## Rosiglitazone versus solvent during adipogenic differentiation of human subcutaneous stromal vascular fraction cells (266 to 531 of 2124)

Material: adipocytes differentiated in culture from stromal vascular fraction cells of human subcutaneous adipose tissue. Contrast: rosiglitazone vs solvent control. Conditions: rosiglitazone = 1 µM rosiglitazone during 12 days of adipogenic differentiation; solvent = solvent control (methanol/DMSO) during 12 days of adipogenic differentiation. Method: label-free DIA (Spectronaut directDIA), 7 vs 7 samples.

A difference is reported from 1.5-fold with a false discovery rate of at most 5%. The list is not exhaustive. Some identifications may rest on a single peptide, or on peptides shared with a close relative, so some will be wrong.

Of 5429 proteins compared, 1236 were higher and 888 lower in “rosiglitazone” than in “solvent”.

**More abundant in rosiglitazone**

| Gene name | Accession | Fold | q |
| --- | --- | --- | --- |
| MID1IP1 | Q9NPA3 | 9.4x | 0.0006 |
| ATPAF2 | Q8N5M1 | 9.3x | 0.0001 |
| PPIF | P30405 | 9.3x | 4e-07 |
| SV2A | Q7L0J3 | 9.3x | 0.003 |
| BPHL | Q86WA6 | 9.2x | 2e-06 |
| VKORC1L1 | Q8N0U8 | 9.1x | 2e-06 |
| MMAB | Q96EY8 | 9.1x | 3e-07 |
| NSDHL | Q15738 | 9x | 6e-07 |
| MLYCD | O95822 | 8.9x | 2e-06 |
| SDHC | Q99643 | 8.7x | 3e-06 |
| MOCS1 | Q9NZB8 | 8.7x | 1e-05 |
| PANK3 | Q9H999 | 8.6x | 2e-06 |
| SLC27A3 | Q5K4L6 | 8.6x | 3e-07 |
| LDHD | Q86WU2 | 8.4x | 0.003 |
| LACTB2 | Q53H82 | 8.4x | 6e-07 |
| ACADVL | P49748 | 8.3x | 4e-06 |
| CCDC127 | Q96BQ5 | 8.3x | 0.001 |
| ACAD8 | Q9UKU7 | 8.2x | 4e-06 |
| LETMD1 | Q6P1Q0 | 8.2x | 2e-06 |
| CAT | P04040 | 8.2x | 8e-07 |
| MGST1 | P10620 | 8x | 1e-05 |
| ATP5F1E | P56381 | 8x | 3e-05 |
| COQ9 | O75208 | 7.9x | 3e-06 |
| ACO2 | Q99798 | 7.9x | 4e-07 |
| MAOB | P27338 | 7.9x | 6e-06 |
| HADHA | P40939 | 7.8x | 8e-07 |
| PDE1B | Q01064 | 7.8x | 1e-05 |
| ALDH4A1 | P30038 | 7.8x | 8e-07 |
| HSPA4L | O95757 | 7.7x | 0.02 |
| D2HGDH | Q8N465 | 7.7x | 2e-05 |
| HIBCH | Q6NVY1 | 7.7x | 1e-06 |
| LETM1 | O95202 | 7.6x | 1e-06 |
| AACS | Q86V21 | 7.6x | 1e-06 |
| ACAT2 | Q9BWD1 | 7.5x | 9e-07 |
| ACO1 | P21399 | 7.5x | 1e-06 |
| PDHX | O00330 | 7.4x | 1e-06 |
| CPM | P14384 | 7.4x | 8e-06 |
| MCCC2 | Q9HCC0 | 7.4x | 2e-06 |
| TECR | Q9NZ01 | 7.4x | 3e-06 |
| PDHA1 | P08559 | 7.3x | 2e-06 |
| HSD17B4 | P51659 | 7.3x | 4e-06 |
| FMC1 | Q96HJ9 | 7.3x | 2e-05 |
| ATP5MK | Q96IX5 | 7.3x | 6e-06 |
| LYRM7 | Q5U5X0 | 7.3x | 9e-06 |
| HADHB | P55084 | 7.3x | 1e-06 |
| COQ10B | Q9H8M1 | 7.2x | 0.0007 |
| COA6 | Q5JTJ3 | 7.2x | 1e-05 |
| FKBP5 | Q13451 | 7.2x | 2e-06 |
| SLC25A22 | Q9H936 | 7.2x | 2e-06 |
| UQCC1 | Q9NVA1 | 7.2x | 0.0003 |
| ADH1B | P00325 | 7.1x | 1e-05 |
| CKMT1A | P12532 | 7.1x | 0.02 |
| COMTD1 | Q86VU5 | 7.1x | 0.0007 |
| EHHADH | Q08426 | 7x | 1e-06 |
| AIG1 | Q9NVV5 | 7x | 2e-05 |
| LSS | P48449 | 7x | 4e-07 |
| ARL6IP1 | Q15041 | 7x | 4e-07 |
| SLC2A6 | Q9UGQ3 | 7x | 0.01 |
| ISOC1 | Q96CN7 | 7x | 8e-07 |
| ETFA | P13804 | 7x | 2e-06 |
| PCCB | P05166 | 6.9x | 8e-07 |
| FITM2 | Q8N6M3 | 6.9x | 6e-07 |
| AKR1C3 | P42330 | 6.9x | 2e-06 |
| TIMM13 | Q9Y5L4 | 6.9x | 3e-05 |
| COX7B | P24311 | 6.9x | 0.004 |
| CLMN | Q96JQ2 | 6.8x | 3e-05 |
| CXCL14 | O95715 | 6.8x | 0.01 |
| BCKDHA | P12694 | 6.7x | 2e-06 |
| ETFB | P38117 | 6.7x | 9e-07 |
| COA3 | Q9Y2R0 | 6.7x | 5e-05 |
| PCCA | P05165 | 6.6x | 6e-07 |
| FOXRED1 | Q96CU9 | 6.6x | 0.005 |
| CKB | P12277 | 6.6x | 1e-05 |
| TMEM120A | Q9BXJ8 | 6.6x | 9e-06 |
| NAPRT | Q6XQN6 | 6.6x | 1e-06 |
| GOSR1 | O95249 | 6.5x | 3e-05 |
| MEST | Q5EB52 | 6.5x | 2e-06 |
| WEE1 | P30291 | 6.5x | 0.0003 |
| FDPS | P14324 | 6.5x | 2e-06 |
| POR | P16435 | 6.4x | 1e-06 |
| CYB5A | P00167 | 6.4x | 0.0002 |
| ALDH3A2 | P51648 | 6.4x | 1e-06 |
| IVD | P26440 | 6.4x | 1e-06 |
| SCO2 | O43819 | 6.4x | 2e-05 |
| LYRM1 | O43325 | 6.4x | 6e-06 |
| DMAC2L | Q99766 | 6.4x | 2e-05 |
| APOE | P02649 | 6.3x | 4e-07 |
| ALDH1L1 | O75891 | 6.3x | 3e-05 |
| ADAMTSL4 | Q6UY14 | 6.3x | 0.001 |
| ACSL4 | O60488 | 6.2x | 2e-05 |
| ABCD2 | Q9UBJ2 | 6.2x | 2e-05 |
| ACOX1 | Q15067 | 6.2x | 7e-06 |
| PDHB | P11177 | 6.2x | 1e-06 |
| HSD17B12 | Q53GQ0 | 6.1x | 6e-06 |
| GCDH | Q92947 | 6.1x | 3e-06 |
| ASPA | P45381 | 6.1x | 3e-06 |
| MPV17L2 | Q567V2 | 6.1x | 0.01 |
| ABHD5 | Q8WTS1 | 6.1x | 0.0001 |
| FARS2 | O95363 | 6x | 0.0005 |
| DGAT1 | O75907 | 6x | 1e-06 |
| SLC25A35 | Q3KQZ1 | 6x | 0.004 |
| MGST3 | O14880 | 5.8x | 8e-05 |
| BDH1 | Q02338 | 5.8x | 0.002 |
| PCYT2 | Q99447 | 5.8x | 2e-06 |
| SLC25A18 | Q9H1K4 | 5.8x | 2e-06 |
| ALDH9A1 | P49189 | 5.8x | 6e-07 |
| EPHX2 | P34913 | 5.7x | 0.0007 |
| SELENBP1 | Q13228 | 5.7x | 1e-06 |
| TMEM147 | Q9BVK8 | 5.7x | 0.0005 |
| SLC66A2 | Q8N2U9 | 5.7x | 0.003 |
| BAIAP2L1 | Q9UHR4 | 5.7x | 1e-06 |
| STON1 | Q9Y6Q2 | 5.7x | 2e-06 |
| ACAA1 | P09110 | 5.6x | 4e-06 |
| TXNRD2 | Q9NNW7 | 5.6x | 1e-06 |
| CALB2 | P22676 | 5.6x | 0.007 |
| SDHA | P31040 | 5.6x | 1e-06 |
| FAH | P16930 | 5.6x | 2e-06 |
| MRPS17 | Q9Y2R5 | 5.6x | 2e-06 |
| MRM3 | Q9HC36 | 5.6x | 0.02 |
| CYC1 | P08574 | 5.6x | 6e-07 |
| STEAP4 | Q687X5 | 5.6x | 3e-05 |
| HMGCS1 | Q01581 | 5.5x | 1e-06 |
| CPT2 | P23786 | 5.5x | 1e-06 |
| ACYP2 | P14621 | 5.5x | 8e-06 |
| PFKFB1 | P16118 | 5.5x | 0.004 |
| SUCLG1 | P53597 | 5.4x | 7e-07 |
| C8orf82 | Q6P1X6 | 5.4x | 2e-06 |
| SCARB1 | Q8WTV0 | 5.4x | 3e-06 |
| REEP6 | Q96HR9 | 5.3x | 0.002 |
| PALMD | Q9NP74 | 5.3x | 4e-05 |
| CCDC51 | Q96ER9 | 5.3x | 6e-05 |
| CYCS | P99999 | 5.3x | 1e-06 |
| C2CD2 | Q9Y426 | 5.3x | 3e-05 |

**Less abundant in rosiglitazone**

| Gene | Accession | Fold | q |
| --- | --- | --- | --- |
| PKP4 | Q99569 | 3.1x | 0.003 |
| COL11A1 | P12107 | 3.1x | 0.0002 |
| THBS1 | P07996 | 3.1x | 2e-05 |
| TXN | P10599 | 3.1x | 0.002 |
| DCTPP1 | Q9H773 | 3.1x | 0.005 |
| CALD1 | Q05682 | 3.1x | 5e-05 |
| COL12A1 | Q99715 | 3.1x | 3e-06 |
| FLNC | Q14315 | 3.1x | 3e-05 |
| CEMIP | Q8WUJ3 | 3.1x | 9e-05 |
| PLS3 | P13797 | 3.1x | 2e-05 |
| TMPO | P42166 | 3x | 1e-05 |
| PEAR1 | Q5VY43 | 3x | 0.002 |
| LOX | P28300 | 3x | 0.0001 |
| MTPN | P58546 | 3x | 0.0008 |
| LUM | P51884 | 3x | 0.003 |
| RCN3 | Q96D15 | 3x | 0.001 |
| PAWR | Q96IZ0 | 3x | 8e-05 |
| HLA-DRA | P01903 | 3x | 0.01 |
| CDH11 | P55287 | 3x | 1e-05 |
| EVA1B | Q9NVM1 | 3x | 0.0004 |
| PDGFRB | P09619 | 3x | 5e-05 |
| TPBG | Q13641 | 2.9x | 8e-05 |
| PYCR1 | P32322 | 2.9x | 4e-05 |
| SERPINE1 | P05121 | 2.9x | 0.001 |
| EFEMP1 | Q12805 | 2.9x | 0.0008 |
| PSAT1 | Q9Y617 | 2.9x | 1e-05 |
| SNX24 | Q9Y343 | 2.9x | 0.01 |
| EPHA2 | P29317 | 2.9x | 0.04 |
| TXNRD1 | Q16881 | 2.9x | 8e-06 |
| ERH | P84090 | 2.9x | 0.03 |
| TPM1 | P09493 | 2.9x | 0.0001 |
| CTHRC1 | Q96CG8 | 2.9x | 0.002 |
| BANF1 | O75531 | 2.9x | 0.003 |
| MYL9 | P24844 | 2.9x | 5e-06 |
| PDLIM7 | Q9NR12 | 2.9x | 4e-05 |
| SOD1 | P00441 | 2.9x | 0.02 |
| DOCK9 | Q9BZ29 | 2.9x | 0.02 |
| LAMTOR5 | O43504 | 2.8x | 0.009 |
| RAI14 | Q9P0K7 | 2.8x | 4e-06 |
| NUCB2 | P80303 | 2.8x | 0.004 |
| ABCA8 | O94911 | 2.8x | 0.001 |
| LILRA4 | P59901 | 2.8x | 0.0007 |
| OSBPL3 | Q9H4L5 | 2.8x | 0.009 |
| MYH9 | P35579 | 2.8x | 3e-05 |
| NIBAN1 | Q9BZQ8 | 2.8x | 0.0002 |
| HSPB7 | Q9UBY9 | 2.8x | 0.0001 |
| HOMER3 | Q9NSC5 | 2.8x | 0.002 |
| ROR2 | Q01974 | 2.8x | 0.02 |
| PGM2L1 | Q6PCE3 | 2.8x | 2e-05 |
| CTNNB1 | P35222 | 2.8x | 7e-05 |
| C4A | P0C0L4 | 2.8x | 1e-05 |
| FTL | P02792 | 2.7x | 7e-05 |
| NIPBL | Q6KC79 | 2.7x | 0.02 |
| CBS | P35520 | 2.7x | 0.0004 |
| PCDH1 | Q08174 | 2.7x | 0.0002 |
| LSM5 | Q9Y4Y9 | 2.7x | 0.006 |
| VWA1 | Q6PCB0 | 2.7x | 0.02 |
| DCLK1 | O15075 | 2.7x | 3e-05 |
| CABP7 | Q86V35 | 2.7x | 0.0004 |
| CNN1 | P51911 | 2.7x | 0.0004 |
| TCEA1 | P23193 | 2.7x | 5e-06 |
| VPS37B | Q9H9H4 | 2.7x | 0.0005 |
| NES | P48681 | 2.7x | 0.0003 |
| SEPTIN5 | Q99719 | 2.7x | 0.0008 |
| SEMA7A | O75326 | 2.7x | 0.03 |
| LPCAT2 | Q7L5N7 | 2.7x | 0.0002 |
| RIN1 | Q13671 | 2.7x | 0.003 |
| NUTF2 | P61970 | 2.7x | 0.0006 |
| MIEN1 | Q9BRT3 | 2.7x | 0.003 |
| P4HA2 | O15460 | 2.7x | 4e-05 |
| CPZ | Q66K79 | 2.7x | 0.004 |
| RAPH1 | Q70E73 | 2.7x | 6e-06 |
| FGF2 | P09038 | 2.6x | 0.0006 |
| DAB2 | P98082 | 2.6x | 2e-06 |
| PPP1R2 | P41236 | 2.6x | 4e-05 |
| CSRP2 | Q16527 | 2.6x | 0.0004 |
| CCDC9B | Q6ZUT6 | 2.6x | 2e-05 |
| MYO1B | O43795 | 2.6x | 2e-06 |
| CLTA | P09496 | 2.6x | 0.003 |
| ISYNA1 | Q9NPH2 | 2.6x | 0.0008 |
| PAPSS2 | O95340 | 2.6x | 8e-06 |
| NXN | Q6DKJ4 | 2.6x | 7e-05 |
| SMPD1 | P17405 | 2.6x | 0.0004 |
| FLNB | O75369 | 2.6x | 2e-05 |
| PACS1 | Q6VY07 | 2.6x | 8e-06 |
| RAB23 | Q9ULC3 | 2.6x | 9e-06 |
| FMNL3 | Q8IVF7 | 2.6x | 6e-05 |
| MARVELD1 | Q9BSK0 | 2.6x | 0.0005 |
| IFITM1 | P13164 | 2.5x | 0.003 |
| CD93 | Q9NPY3 | 2.5x | 0.01 |
| P3H3 | Q8IVL6 | 2.5x | 6e-05 |
| CTNNA1 | P35221 | 2.5x | 3e-05 |
| IDUA | P35475 | 2.5x | 0.0005 |
| PPP1R9B | Q96SB3 | 2.5x | 0.0005 |
| DDAH2 | O95865 | 2.5x | 0.0003 |
| GARS1 | P41250 | 2.5x | 4e-06 |
| ISLR | O14498 | 2.5x | 7e-05 |
| NUDT10 | Q8NFP7 | 2.5x | 0.02 |
| LGALS1 | P09382 | 2.5x | 0.002 |
| GOLIM4 | O00461 | 2.5x | 3e-05 |
| CHAMP1 | Q96JM3 | 2.5x | 0.002 |
| COL3A1 | P02461 | 2.5x | 0.0008 |
| PPP1R14B | Q96C90 | 2.5x | 0.001 |
| PQBP1 | O60828 | 2.5x | 0.001 |
| CRABP2 | P29373 | 2.5x | 3e-05 |
| GFPT2 | O94808 | 2.5x | 0.0005 |
| UNC80 | Q8N2C7 | 2.5x | 0.006 |
| NCOR2 | Q9Y618 | 2.5x | 0.04 |
| MYOF | Q9NZM1 | 2.5x | 2e-05 |
| CEP170 | Q5SW79 | 2.5x | 8e-06 |
| RNASEH2A | O75792 | 2.5x | 0.003 |
| NRF1 | Q16656 | 2.5x | 0.001 |
| CRIP1 | P50238 | 2.4x | 0.04 |
| JUP | P14923 | 2.4x | 0.02 |
| CYBB | P04839 | 2.4x | 0.004 |
| ENPEP | Q07075 | 2.4x | 0.0002 |
| BBS1 | Q8NFJ9 | 2.4x | 0.008 |
| PPP1R18 | Q6NYC8 | 2.4x | 3e-05 |
| ARHGEF2 | Q92974 | 2.4x | 1e-06 |
| SERPINB2 | P05120 | 2.4x | 0.0002 |
| GEMIN7 | Q9H840 | 2.4x | 0.03 |
| SLC2A10 | O95528 | 2.4x | 0.004 |
| PHGDH | O43175 | 2.4x | 4e-05 |
| IFI16 | Q16666 | 2.4x | 0.0003 |
| PPP1R13L | Q8WUF5 | 2.4x | 2e-05 |
| FUCA1 | P04066 | 2.4x | 0.002 |
| FTH1 | P02794 | 2.4x | 0.0004 |
| PLCG2 | P16885 | 2.4x | 0.007 |
| ACE | P12821 | 2.4x | 0.0003 |
| SEMA3C | Q99985 | 2.4x | 0.01 |
| CDKL5 | O76039 | 2.4x | 0.0003 |
| GLT8D1 | Q68CQ7 | 2.4x | 0.005 |
| FN1 | P02751 | 2.4x | 0.002 |